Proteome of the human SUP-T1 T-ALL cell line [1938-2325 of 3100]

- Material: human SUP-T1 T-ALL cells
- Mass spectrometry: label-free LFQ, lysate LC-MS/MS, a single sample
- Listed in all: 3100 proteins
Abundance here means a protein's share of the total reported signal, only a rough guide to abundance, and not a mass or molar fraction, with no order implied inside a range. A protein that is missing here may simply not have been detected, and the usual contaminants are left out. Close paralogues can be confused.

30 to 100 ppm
Fructose-bisphosphate aldolase C (ALDOC); ADP-ribosylation factor-like protein 6-interacting protein 4 (ARL6IP4); Actin-related protein 2/3 complex subunit 5-like protein (ARPC5L); Cysteine protease ATG4B (ATG4B); Plasma membrane calcium-transporting ATPase 4 (ATP2B4); Bromodomain adjacent to zinc finger domain protein 1A (BAZ1A); N-acylneuraminate cytidylyltransferase (CMAS); Cap-specific mRNA (nucleoside-2'-O-)-methyltransferase 1 (CMTR1); Dynactin subunit 4 (DCTN4); Emerin (EMD); Exosome complex component RRP46 (EXOSC5); Histone-lysine N-methyltransferase EZH2 (EZH2).
Ferrochelatase, mitochondrial (FECH); Gamma-aminobutyric acid receptor-associated protein-like 2 (GABARAPL2/GABARAPL1); Glomulin (GLMN); Guanine nucleotide-binding protein subunit beta-like protein 1 (GNB1L); General transcription factor 3C polypeptide 4 (GTF3C4); Guanylate kinase (GUK1); Hydroxysteroid dehydrogenase-like protein 2 (HSDL2); Immunity-related GTPase family Q protein (IRGQ); KRR1 small subunit processome component homolog (KRR1); Protein MAK16 homolog (MAK16); Mortality factor 4-like protein 1 (MORF4L1); Large ribosomal subunit protein mL43 (MRPL43).
Nck-associated protein 1-like (NCKAP1L); NADH dehydrogenase [ubiquinone] 1 alpha subcomplex subunit 13 (NDUFA13); NADH dehydrogenase [ubiquinone] iron-sulfur protein 6, mitochondrial (NDUFS6); 60S ribosome subunit biogenesis protein NIP7 homolog (NIP7); PCI domain-containing protein 2 (PCID2); Profilin-2 (PFN2); DNA polymerase epsilon catalytic subunit A (POLE); Suppressor of SWI4 1 homolog (PPAN); Protein phosphatase 1A (PPM1A); DNA primase large subunit (PRIM2); Phosphoribosyl pyrophosphate synthase-associated protein 1 (PRPSAP1); Partner of Y14 and mago (PYM1).
RNA-binding motif protein, X-linked 2 (RBMX2); RNA polymerase II-associated protein 3 (RPAP3); Ribosomal protein uL30-like (RPL7L1); N-terminal kinase-like protein (SCYL1); Translocation protein SEC63 homolog (SEC63); Vacuolar-sorting protein SNF8 (SNF8); Sorting nexin-12 (SNX12); Sorting nexin-17 (SNX17); Steroid receptor RNA activator 1 (SRA1); Succinate--CoA ligase [GDP-forming] subunit beta, mitochondrial (SUCLG2); Mitochondrial import inner membrane translocase subunit Tim8 A (TIMM8A); Transmembrane 9 superfamily member 4 (TM9SF4).
Calcium load-activated calcium channel (TMCO1); Transformation/transcription domain-associated protein (TRRAP); Tetratricopeptide repeat protein 4 (TTC4); Gamma-tubulin complex component 3 (TUBGCP3); Ubiquilin-2 (UBQLN2); E3 ubiquitin-protein ligase UBR5 (UBR5).

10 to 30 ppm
Aladin (AAAS); ATP-binding cassette sub-family F member 3 (ABCF3); Costars family protein ABRACL (ABRACL); 3-ketoacyl-CoA thiolase, peroxisomal (ACAA1); Acyl-coenzyme A thioesterase 1 (ACOT1/ACOT2); Adipose-secreted signaling protein (ADISSP); Adenylate kinase isoenzyme 6 (AK6); A-kinase anchor protein 8 (AKAP8); Aldo-keto reductase family 1 member C3 (AKR1C3/AKR1C1/AKR1C2/…); Annexin A4 (ANXA4); ADP-ribosylation factor GTPase-activating protein 2 (ARFGAP2); Probable bifunctional dTTP/UTP pyrophosphatase/methyltransferase protein (ASMTL); Outer mitochondrial transmembrane helix translocase (ATAD1).
V-type proton ATPase subunit C 1 (ATP6V1C1); V-type proton ATPase subunit H (ATP6V1H); Transcriptional regulator ATRX (ATRX); BPTF-associated chromatin complex component 1 (BACC1); Biogenesis of lysosome-related organelles complex 1 subunit 2 (BLOC1S2); Ribosome biogenesis protein BMS1 homolog (BMS1); Biorientation of chromosomes in cell division protein 1-like 1 (BOD1L1/BOD1); Bromodomain-containing protein 2 (BRD2); Bromodomain-containing protein 3 (BRD3/BRDT); Protein BRICK1 (BRK1); Coiled-coil domain-containing protein 12 (CCDC12); Coiled-coil domain-containing protein 86 (CCDC86); Cyclin-A2 (CCNA2).
T-cell surface glycoprotein CD3 zeta chain (CD247); CD59 glycoprotein (CD59); CD81 antigen (CD81); Ubiquitin-conjugating enzyme E2 R1 (CDC34); Cell division control protein 45 homolog (CDC45); Cell division cycle-associated protein 7 (CDCA7); Cyclin-dependent kinase 9 (CDK9); CUGBP Elav-like family member 2 (CELF2); Centromere protein F (CENPF); Cilia- and flagella-associated protein 20 (CFAP20); CGG triplet repeat-binding protein 1 (CGGBP1); Coiled-coil-helix-coiled-coil-helix domain-containing protein 5 (CHCHD5); Charged multivesicular body protein 1a (CHMP1A).
Charged multivesicular body protein 2b (CHMP2B); Charged multivesicular body protein 4a (CHMP4A); Chromatin accessibility complex protein 1 (CHRAC1); Cytosolic iron-sulfur assembly component 2B (CIAO2B); ATP-dependent clpX-like chaperone, mitochondrial (CLPX); CCR4-NOT transcription complex subunit 2 (CNOT2); CCR4-NOT transcription complex subunit 3 (CNOT3); Protein canopy homolog 3 (CNPY3); Cytochrome c oxidase assembly factor 6 homolog (COA6); Cytochrome c oxidase assembly factor 7 (COA7); Bifunctional coenzyme A synthase (COASY); Coilin (COIL); Cytokine receptor-like factor 3 (CRLF3).
Crooked neck-like protein 1 (CRNKL1); Casein kinase I isoform alpha (CSNK1A1/CSNK1A1L); Cathepsin B (CTSB); Cathepsin D (CTSD); Src substrate cortactin (CTTN); Cullin-4B (CUL4B); Cullin-5 (CUL5); CWF19-like protein 1 (CWF19L1); Cytochrome b5 (CYB5A); Death domain-associated protein 6 (DAXX); DDB1- and CUL4-associated factor 13 (DCAF13); DDB1- and CUL4-associated factor 7 (DCAF7); Dynactin subunit 3 (DCTN3).
DCN1-like protein 5 (DCUN1D5); Protein DDI1 homolog 2 (DDI2/DDI1); Probable ATP-dependent RNA helicase DDX10 (DDX10); Probable ATP-dependent RNA helicase DDX20 (DDX20); ATP-dependent RNA helicase DDX51 (DDX51); Probable ATP-dependent RNA helicase DDX52 (DDX52); Probable ATP-dependent RNA helicase DDX56 (DDX56); Deoxyribose-phosphate aldolase (DERA); ATP-dependent RNA helicase DHX29 (DHX29); ATP-dependent DNA/RNA helicase DHX36 (DHX36); Pre-mRNA-splicing factor ATP-dependent RNA helicase PRP16 (DHX38); ATP-dependent RNA helicase DHX8 (DHX8); Endoribonuclease Dicer (DICER1).
Death-inducer obliterator 1 (DIDO1); DnaJ homolog subfamily B member 6 (DNAJB6/DNAJB3/DNAJB8/…); DnaJ homolog subfamily C member 11 (DNAJC11); DnaJ homolog subfamily C member 17 (DNAJC17); Developmentally-regulated GTP-binding protein 2 (DRG2); Destrin (DSTN); Ethylmalonyl-CoA decarboxylase (ECHDC1); Early endosome antigen 1 (EEA1); Translation initiation factor eIF2B subunit beta (EIF2B2); Eukaryotic initiation factor 4A-II (EIF4A2); EARP and GARP complex-interacting protein 1 (EIPR1); Epidermal growth factor receptor substrate 15 (EPS15); Epidermal growth factor receptor substrate 15-like 1 (EPS15L1).
Endoplasmic reticulum aminopeptidase 1 (ERAP1); Erlin-1 (ERLIN1); Exosome complex component CSL4 (EXOSC1); Exosome complex component RRP43 (EXOSC8); Oxaloacetate tautomerase FAHD2A, mitochondrial (FAHD2A); Protein FAM114A2 (FAM114A2); Protein FAM98A (FAM98A); Fanconi anemia group D2 protein (FANCD2); Fatty acyl-CoA reductase 1 (FAR1); F-box only protein 22 (FBXO22); Fermitin family homolog 2 (FERMT2); Mitochondrial fission 1 protein (FIS1); Formin-binding protein 1 (FNBP1).
GA-binding protein alpha chain (GABPA); Golgi-specific brefeldin A-resistance guanine nucleotide exchange factor 1 (GBF1); DNA replication complex GINS protein PSF1 (GINS1); DNA replication complex GINS protein PSF3 (GINS3); ARF GTPase-activating protein GIT1 (GIT1); Guanine nucleotide-binding protein subunit alpha-13 (GNA13); Nucleolar GTP-binding protein 2 (GNL2); EKC/KEOPS complex subunit GON7 (GON7); G patch domain-containing protein 4 (GPATCH4); Glyoxylate reductase/hydroxypyruvate reductase (GRHPR); GRIP1-associated protein 1 (GRIPAP1); Glycogen synthase kinase-3 alpha (GSK3A); Transcription initiation factor IIB (GTF2B).
Beta-hexosaminidase subunit beta (HEXB); Hepatocyte growth factor-regulated tyrosine kinase substrate (HGS); 3-hydroxyisobutyrate dehydrogenase, mitochondrial (HIBADH); Protein Hikeshi (HIKESHI); Porphobilinogen deaminase (HMBS); High mobility group protein HMGI-C (HMGA2); Non-histone chromosomal protein HMG-17 (HMGN2/HMGN3); Heat shock factor-binding protein 1 (HSBP1); (3R)-3-hydroxyacyl-CoA dehydrogenase (HSD17B8); Intraflagellar transport protein 27 homolog (IFT27); Immunoglobulin-binding protein 1 (IGBP1); NF-kappa-B essential modulator (IKBKG); Inositol 1,4,5-triphosphate receptor associated 2 (IRAG2).
Integral membrane protein 2C (ITM2C); Influenza virus NS1A-binding protein (IVNS1ABP); Importin subunit alpha-7 (KPNA6); L-2-hydroxyglutarate dehydrogenase, mitochondrial (L2HGDH); La-related protein 7 (LARP7); Leucine--tRNA ligase, mitochondrial (LARS2); Leucine carboxyl methyltransferase 1 (LCMT1); Protein lin-7 homolog C (LIN7C/LIN7A/LIN7B); Lipopolysaccharide-responsive and beige-like anchor protein (LRBA); Putative RNA-binding protein Luc7-like 1 (LUC7L); Lysophospholipase-like protein 1 (LYPLAL1); Complex III assembly factor LYRM7 (LYRM7); Mitotic spindle assembly checkpoint protein MAD1 (MAD1L1).
Mitotic spindle assembly checkpoint protein MAD2A (MAD2L1); Dolichyl-diphosphooligosaccharide--protein glycosyltransferase subunit MAGT1 (MAGT1); Microtubule-associated protein 1S (MAP1S); Myristoylated alanine-rich C-kinase substrate (MARCKS); Methyl-CpG-binding domain protein 2 (MBD2); Methyl-CpG-binding domain protein 3 (MBD3); Mediator of RNA polymerase II transcription subunit 20 (MED20); Mitochondrial fission factor (MFF); Protein Mis18-alpha (MIS18A); Corrinoid adenosyltransferase MMAB (MMAB); Methylmalonyl-CoA mutase, mitochondrial (MMUT); Mannosyl-oligosaccharide glucosidase (MOGS); U3 small nucleolar ribonucleoprotein protein MPP10 (MPHOSPH10).
Mannose-6-phosphate isomerase (MPI); Large ribosomal subunit protein uL11m (MRPL11); Large ribosomal subunit protein uL13m (MRPL13); Large ribosomal subunit protein uL14m (MRPL14); Large ribosomal subunit protein uL22m (MRPL22); Large ribosomal subunit protein mL37 (MRPL37); Large ribosomal subunit protein mL49 (MRPL49); Large ribosomal subunit protein mL62 (MRPL58); Small ribosomal subunit protein uS17m (MRPS17); Small ribosomal subunit protein uS2m (MRPS2); Small ribosomal subunit protein uS5m (MRPS5); ATP synthase F(0) complex subunit 8 (MT-ATP8); Metal-response element-binding transcription factor 2 (MTF2).
Monofunctional C1-tetrahydrofolate synthase, mitochondrial (MTHFD1L); Metaxin-2 (MTX2); Diphosphomevalonate decarboxylase (MVD); Myelin expression factor 2 (MYEF2); Nuclear cap-binding protein subunit 3 (NCBP3); Protein NDRG3 (NDRG3); NADH dehydrogenase [ubiquinone] 1 alpha subcomplex subunit 2 (NDUFA2); NADH dehydrogenase [ubiquinone] 1 alpha subcomplex subunit 7 (NDUFA7); NADH dehydrogenase [ubiquinone] 1 alpha subcomplex assembly factor 2 (NDUFAF2); NADH dehydrogenase [ubiquinone] 1 beta subcomplex subunit 1 (NDUFB1); NADH dehydrogenase [ubiquinone] 1 beta subcomplex subunit 11, mitochondrial (NDUFB11); NADH dehydrogenase [ubiquinone] 1 beta subcomplex subunit 4 (NDUFB4); NADH dehydrogenase [ubiquinone] 1 beta subcomplex subunit 8, mitochondrial (NDUFB8).
NADH dehydrogenase [ubiquinone] iron-sulfur protein 7, mitochondrial (NDUFS7); NADH dehydrogenase [ubiquinone] iron-sulfur protein 8, mitochondrial (NDUFS8); Protein NEDD1 (NEDD1); Serine/threonine-protein kinase Nek7 (NEK7/NEK6); Negative elongation factor C/D (NELFCD); Neudesin (NENF); Nuclear transcription factor Y subunit gamma (NFYC); NF-kappa-B-activating protein (NKAP/NKAPL); NF-kappa-B-repressing factor (NKRF); 60S ribosomal export protein NMD3 (NMD3); Nucleolar protein 11 (NOL11); U3 small nucleolar RNA-associated protein NOL7 (NOL7); H/ACA ribonucleoprotein complex subunit 3 (NOP10).
Glucocorticoid receptor (NR3C1); Nuclear receptor-binding protein (NRBP1); Cytosolic purine 5'-nucleotidase (NT5C2); Cancer-related nucleoside-triphosphatase (NTPCR); Cytosolic Fe-S cluster assembly factor NUBP1 (NUBP1/ADGB); Nucleoporin Nup43 (NUP43); Nucleoporin p58/p45 (NUP58); Nucleolar and spindle-associated protein 1 (NUSAP1); Protein O-GlcNAcase (OGA); Opioid growth factor receptor (OGFR); Proteasomal ATPase-associated factor 1 (PAAF1); Protein PALS2 (PALS2); 4'-phosphopantetheine phosphatase (PANK4).
Programmed cell death protein 10 (PDCD10); Platelet-derived growth factor receptor beta (PDGFRB); Pyridoxal-dependent decarboxylase domain-containing protein 1 (PDXDC1/PDXDC2P); Pyridoxal kinase (PDXK); Glucose 1,6-bisphosphate synthase (PGM2L1); Phosphorylated adapter RNA export protein (PHAX); PH-interacting protein (PHIP); Peptidyl-prolyl cis-trans isomerase NIMA-interacting 4 (PIN4); Phosphomevalonate kinase (PMVK); GDP-fucose protein O-fucosyltransferase 1 (POFUT1); DNA-directed RNA polymerases I, II, and III subunit RPABC1 (POLR2E); DNA-directed RNA polymerase II subunit RPB7 (POLR2G); DNA-directed RNA polymerase II subunit RPB9 (POLR2I).
Periphilin-1 (PPHLN1); Peptidyl-prolyl cis-trans isomerase E (PPIE); Protein phosphatase inhibitor 2 (PPP1R2/PPP1R2B); Serine/threonine-protein phosphatase 2A 56 kDa regulatory subunit epsilon isoform (PPP2R5E/PPP2R5B); Peptidylprolyl isomerase domain and WD repeat-containing protein 1 (PPWD1); DNA primase small subunit (PRIM1); cAMP-dependent protein kinase catalytic subunit alpha (PRKACA/PRKACG); Protein PRRC1 (PRRC1); Polypyrimidine tract-binding protein 3 (PTBP3); Tyrosine-protein phosphatase non-receptor type 7 (PTPN7); Peptidyl-tRNA hydrolase 2, mitochondrial (PTRH2); Periodic tryptophan protein 1 homolog (PWP1); Pyrroline-5-carboxylate reductase 2 (PYCR2).
Glycogen phosphorylase, liver form (PYGL); Ras-related protein Rab-1A (RAB1A); Ras-related protein Rab-35 (RAB35); Ras-related protein Rab-8B (RAB8B/RAB15); Rab GTPase-binding effector protein 1 (RABEP1); DNA repair protein RAD51 homolog 1 (RAD51); Ras-related protein Ral-A (RALA); Ras-related protein Ral-B (RALB); Retinoblastoma-binding protein 5 (RBBP5); RNA-binding protein 27 (RBM27); RalBP1-associated Eps domain-containing protein 1 (REPS1/REPS2); Protein RER1 (RER1); Oligoribonuclease, mitochondrial (REXO2).
2-iminobutanoate/2-iminopropanoate deaminase (RIDA); Serine/threonine-protein kinase RIO1 (RIOK1); Reactive oxygen species modulator 1 (ROMO1); Regulation of nuclear pre-mRNA domain-containing protein 2 (RPRD2); RRP12-like protein (RRP12); Ribosome biogenesis regulatory protein homolog (RRS1); Lysine-specific demethylase 9 (RSBN1); Arginine/serine-rich coiled-coil protein 2 (RSRC2); Ras suppressor protein 1 (RSU1); RNA 3'-terminal phosphate cyclase (RTCA); Runt-related transcription factor 1 (RUNX1); Runt-related transcription factor 3 (RUNX3); Protein SAAL1 (SAAL1).
SAP30-binding protein (SAP30BP); SAM and SH3 domain-containing protein 3 (SASH3); Protein strawberry notch homolog 1 (SBNO1/SBNO2); Sex comb on midleg-like protein 2 (SCML2); Syntenin-1 (SDCBP); Protein transport protein Sec23A (SEC23A); Selenoprotein F (SELENOF); Septin-11 (SEPTIN11); Actin-histidine N-methyltransferase (SETD3); Signaling threshold-regulating transmembrane adapter 1 (SIT1); Tricarboxylate transport protein, mitochondrial (SLC25A1); Kanadaptin (SLC4A1AP); Schlafen family member 11 (SLFN11).
STE20-like serine/threonine-protein kinase (SLK); Mothers against decapentaplegic homolog 4 (SMAD4/SREBF2); SWI/SNF complex subunit SMARCC2 (SMARCC2); Histone-lysine N-methyltransferase SMYD3 (SMYD3); U4/U6.U5 small nuclear ribonucleoprotein 27 kDa protein (SNRNP27); Transcription factor Sp1 (SP1); Signal peptidase complex subunit 3 (SPCS3); Signal recognition particle 19 kDa protein (SRP19); Serine racemase (SRR); RNA polymerase II subunit A C-terminal domain phosphatase SSU72 (SSU72); Signal transducer and activator of transcription 5B (STAT5B); Double-stranded RNA-binding protein Staufen homolog 2 (STAU2); Serine/threonine-protein kinase 4 (STK4).
Spermatid perinuclear RNA-binding protein (STRBP); Syntaxin-binding protein 2 (STXBP2); Synaptophysin-like protein 1 (SYPL1); Deoxyribonuclease TATDN1 (TATDN1); Tubulin-specific chaperone E (TBCE); Transducin beta-like protein 2 (TBL2); Ribosome quality control complex subunit TCF25 (TCF25); Telomere length regulation protein TEL2 homolog (TELO2); Testis-expressed protein 10 (TEX10); THO complex subunit 5 (THOC5); Mitochondrial import inner membrane translocase subunit Tim10 (TIMM10); Mitochondrial import inner membrane translocase subunit Tim9 (TIMM9); Transmembrane 9 superfamily member 2 (TM9SF2).
Translation machinery-associated protein 7 (TMA7); Transmembrane emp24 domain-containing protein 2 (TMED2); Putative divalent cation/proton antiporter TMEM165 (TMEM165); Target of EGR1 protein 1 (TOE1); EKC/KEOPS complex subunit TP53RK (TP53RK); E3 ubiquitin-protein ligase TRIM33 (TRIM33); Telomerase RNA component interacting RNase (TRIR); tRNA (guanine(27)-N(2))-dimethyltransferase (TRMT1L); CCA tRNA nucleotidyltransferase 1, mitochondrial (TRNT1); Ubiquitin-conjugating enzyme E2 E3 (UBE2E3); Ubiquitin-conjugating enzyme E2 G2 (UBE2G2); Ubiquitin/ISG15-conjugating enzyme E2 L6 (UBE2L6); Ubiquitin conjugation factor E4 A (UBE4A).
Ubiquitin domain-containing protein UBFD1 (UBFD1); UBX domain-containing protein 4 (UBXN4); Ubiquitin-fold modifier 1 (UFM1); Ubiquitin carboxyl-terminal hydrolase 15 (USP15); Ubiquitin carboxyl-terminal hydrolase 48 (USP48); U3 small nucleolar RNA-associated protein 15 homolog (UTP15); U3 small nucleolar RNA-associated protein 6 homolog (UTP6); Vacuolar protein-sorting-associated protein 25 (VPS25); Vacuolar protein-sorting-associated protein 36 (VPS36); Vacuolar protein sorting-associated protein 4A (VPS4A); Actin-binding protein WASF2 (WASF2); WD repeat-containing protein 26 (WDR26); WD repeat-containing protein 74 (WDR74).
WD repeat-containing protein 76 (WDR76); DNA repair protein XRCC4 (XRCC4); YTH domain-containing family protein 1 (YTHDF1); YTH domain-containing family protein 3 (YTHDF3); Zinc finger C3HC-type protein 1 (ZC3HC1); Zinc finger CCHC domain-containing protein 3 (ZCCHC3); Zinc finger CCCH-type with G patch domain-containing protein (ZGPAT); Zinc finger MYM-type protein 2 (ZMYM2); Zinc finger protein 512 (ZNF512).